Mus musculus Pleckstrin homology domain-containing family H member 1 (Plekhh1)

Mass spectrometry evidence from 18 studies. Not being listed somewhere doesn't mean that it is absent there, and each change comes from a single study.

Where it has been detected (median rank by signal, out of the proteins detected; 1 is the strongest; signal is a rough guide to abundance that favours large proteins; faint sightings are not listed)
- cortical GFP-negative cells  rank 1700 of 3200 (1 study)
- cytotoxic T cells  rank 2800 of 6800 (2 studies)
- spermatogonia  rank 3100 of 7300 (1 study)
- spermatocytes  rank 3100 of 7000 (1 study)
- round spermatids  rank 3200 of 7000 (1 study)
- CD8+ T cells  rank 3700 of 5700 (3 studies, 1800 to 4800)
- CD4+ T cells  rank 3900 of 6100 (1 study)
- colon epithelial cells  rank 5000 of 7700 (1 study)
- lung  rank 6700 of 9700 (1 study)

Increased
- 6-AN/Cys@ZIF-8 (24 h) vs untreated [mouse Hepa1-6 hepatoma cells]: quantified only in 6-AN/Cys@ZIF-8 (n=4)
- NPLC0393 vs no NPLC0393, both with CCl4 [liver of male C57BL/6 mice]: 1.3-fold (n=3)
- 4F mini-oocytes (day 21) vs in vivo fully grown oocytes [oocyte-like cells (mini-oocytes) induced in culture from mouse embryonic stem cells vs fully grown oocytes collected from ovaries of mice]: 4.6-fold (n=3)
- early diplotene vs late pachytene spermatocytes [sorted male germ cells from mouse testis]: 1.6-fold (n=3)

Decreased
- CCl4 vs olive oil control [liver of male C57BL/6 mice]: 1.4-fold (n=3)

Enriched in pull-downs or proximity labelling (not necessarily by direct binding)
- Klf2 pull-down vs control pull-down [nuclear extracts of mouse embryonic stem cells incubated with beads]: quantified only in Klf2 pull-down (n=2, technical repeats)
- SSBP1 antibody vs PABPC1 antibody [antibody-guided proximity-labeling pull-downs from mouse RAW264.7 macrophage cells]: 3.4-fold (n=3)

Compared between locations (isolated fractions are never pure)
- GFP-positive interneurons vs GFP-negative cells, both from sham mice [Mus musculus]: 1.8-fold lower (n=6)

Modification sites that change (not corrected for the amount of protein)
- S564 phosphorylation (Q80TI1): 6 h of epiblast-like cell induction vs untreated [mouse embryonic stem cells (E14TG2a) differentiated towards epiblast-like cells]: quantified only in 6 h (n=4)
- S567 phosphorylation (Q80TI1): 6 h of epiblast-like cell induction vs untreated [mouse embryonic stem cells (E14TG2a) differentiated towards epiblast-like cells]: quantified only in 6 h (n=4)
- S739 phosphorylation (Q80TI1): pilocarpine-induced status epilepticus vs mock treatment, both 24 h after, diazepam given to both [hippocampus of adult male C57BL/6N mice]: 1.5-fold lower (n=4)
- S739 phosphorylation (Q80TI1): 32 °C vs 37 °C, both in 350 mOsm/l medium [quiescent primary lung fibroblasts from mice, grown to confluence in culture]: 1.9-fold higher (n=2)